Depleted blood plasma proteome of adults with COVID-19 pneumonia compared with healthy donors

Plasma from adults hospitalized with COVID-19 pneumonia, with either severe/fatal disease or disease not needing intensive care, was compared with plasma from healthy donors. The fourteen most abundant plasma proteins were removed by affinity depletion, and the remaining proteins were digested and the peptides fractionated before label-free mass spectrometry. The healthy donors were younger than the patients and were sampled before the pandemic, and most patients had chronic illnesses.

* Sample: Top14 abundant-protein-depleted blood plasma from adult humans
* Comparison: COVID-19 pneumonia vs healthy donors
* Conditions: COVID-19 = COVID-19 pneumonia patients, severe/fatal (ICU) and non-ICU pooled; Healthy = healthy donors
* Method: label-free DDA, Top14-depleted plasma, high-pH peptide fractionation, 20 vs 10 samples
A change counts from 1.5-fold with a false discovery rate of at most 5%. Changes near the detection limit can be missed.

Of 292 proteins compared, 34 were higher and 27 lower in “COVID-19” than in “Healthy”.

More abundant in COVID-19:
SAA1: 47×, 20/20 agree, q=7e-06; CRP: 32×, 19/19 agree, q=0.004; FGG: 20×, 20/20 agree, q=2e-06; FGB: 19×, 18/20 agree, q=5e-05; HP: 11×, 19/20 agree, q=4e-05; VWF: 11×, 18/20 agree, q=0.0002; HBB: 5.4×, 15/17 agree, q=0.03; LTF: 5.1×, 12/13 agree, q=0.01.
VCAM1: 5.1×, 18/19 agree, q=0.01; LBP: 5×, 19/20 agree, q=0.0003; H4C1: 5×, 16/16 agree, q=0.05; ORM2: 4.6×, 19/20 agree, q=0.0007; TIMP1: 4.3×, 16/16 agree, q=0.02; ORM1: 4.3×, 19/20 agree, q=0.0007; IGFBP2: 3.9×, 16/18 agree, q=0.006; APMAP: 3.7×, 16/16 agree, q=0.0001.
LCP1: 3.6×, 19/20 agree, q=0.001; FGA: 3.2×, 18/20 agree, q=0.02; TGFBI: 3.1×, 18/20 agree, q=0.01; SERPINA3: 2.7×, 19/20 agree, q=4e-07; B2M: 2.5×, 16/20 agree, q=0.02; PRG4: 2.4×, 17/20 agree, q=0.03; CD14: 2.3×, 19/20 agree, q=0.001; C9: 2.1×, 19/20 agree, q=0.0002.
ANG: 2×, 18/19 agree, q=0.03; ITIH3: 2×, 19/20 agree, q=0.003; SERPING1: 1.8×, 20/20 agree, q=1e-05; SAA4: 1.8×, 20/20 agree, q=0.0006; GPX3: 1.8×, 20/20 agree, q=0.0009; C2: 1.7×, 17/20 agree, q=0.04; ZNF445: 1.6×, 20/20 agree, q=0.02; FCN3: 1.6×, 19/20 agree, q=0.02.
LYZ: 1.6×, 19/20 agree, q=0.04; C7: 1.5×, 18/20 agree, q=0.03.

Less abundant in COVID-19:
TMSB4X: 8.3×, 19/19 agree, q=0.0002; PI16: 4.6×, 8/8 agree, q=0.001; IGFBP3: 3.9×, 18/19 agree, q=0.001; Albumin (Q56G89): 3.8×, 19/20 agree, q=5e-05; FERMT3: 3.7×, 17/19 agree, q=0.01; APOC1: 3.6×, 16/20 agree, q=0.01; APOA4: 3.3×, 19/20 agree, q=0.0001; TPM4: 3.3×, 9/11 agree, q=0.04; CRTAC1: 3.3×, 10/11 agree, q=0.03; AHSG: 2.7×, 20/20 agree, q=5e-05; PFN1: 2.7×, 16/19 agree, q=0.03; CALR: 2.6×, 14/14 agree, q=0.04; PCYOX1: 2.5×, 15/19 agree, q=0.05; protein-glutamine gamma-glutamyltransferase (B4E2L8): 2.3×, 9/10 agree, q=0.04; YWHAZ: 2.2×, 12/15 agree, q=0.05.
APOA1: 2.1×, 19/20 agree, q=0.001; TNXB: 2.1×, 11/14 agree, q=0.03; PON3: 2×, 18/19 agree, q=0.009; AFM: 1.9×, 20/20 agree, q=9e-05; MMRN2: 1.9×, 7/7 agree, q=0.05; PGLYRP2: 1.8×, 17/20 agree, q=0.02; F13A1: 1.8×, 18/20 agree, q=0.04; RBP4: 1.8×, 16/20 agree, q=0.02; GSN: 1.7×, 20/20 agree, q=0.0002; GPLD1: 1.6×, 18/20 agree, q=0.01; Serotransferrin (B4E1B2): 1.6×, 20/20 agree, q=0.001; APOM: 1.6×, 16/20 agree, q=0.04.

The strongest increases are classic acute-phase reactants made by the liver during inflammation: serum amyloid A, C-reactive protein, haptoglobin and the alpha-1-acid glycoproteins. The neutrophil proteins lactotransferrin, lysozyme and histone H4 also rise, as do the endothelial markers von Willebrand factor and VCAM1. Fibrinogen chains and haptoglobin are partly removed by the depletion step, so their large folds show residual levels after depletion. Decreases include negative acute-phase proteins (albumin, fetuin-A, retinol-binding protein 4, afamin) and HDL apolipoproteins, along with cytoskeletal proteins of platelet origin such as thymosin beta-4, profilin-1 and tropomyosin-4, which may partly reflect differences in how the samples were handled.